RPN5B, 26S proteasome non-ATPase regulatory subunit 12 homolog B in Arabidopsis thaliana

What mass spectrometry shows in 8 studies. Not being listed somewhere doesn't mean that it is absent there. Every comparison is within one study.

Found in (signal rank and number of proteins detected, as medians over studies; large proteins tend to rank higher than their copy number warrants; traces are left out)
seed; no. 490 of 7800 (1 study)
root; no. 3300 of 7600 (3 studies, 2800 to 4900)
whole plant; no. 5800 of 10000 (1 study)

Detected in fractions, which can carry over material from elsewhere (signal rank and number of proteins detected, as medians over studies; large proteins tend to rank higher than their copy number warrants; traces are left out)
leaf, membranes; no. 120 of 1500 (1 study)

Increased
Arabidopsis thaliana Col-0 plants | nitrogen starvation vs control with nitrogen | 3-fold (n=4)
Arabidopsis thaliana plants | nitrogen starvation vs control with nitrogen, in atg5 knockout | 2.9-fold (n=4)
Arabidopsis thaliana plants | nitrogen starvation vs control with nitrogen, in atg8 nine-gene mutant | 1.9-fold (n=4)

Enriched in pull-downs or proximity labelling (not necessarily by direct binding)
affinity purifications from Arabidopsis thaliana seedlings | PAG1 pull-down vs untagged Col-0 control, both without ATP | quantified only in PAG1 no ATP (n=3)
affinity purifications from Arabidopsis thaliana seedlings | RPT4a pull-down vs untagged Col-0 control, both without ATP | quantified only in RPT4a no ATP (n=3)
affinity purifications from Arabidopsis thaliana seedlings | RPT4b pull-down vs untagged Col-0 control, both without ATP | quantified only in RPT4b no ATP (n=3)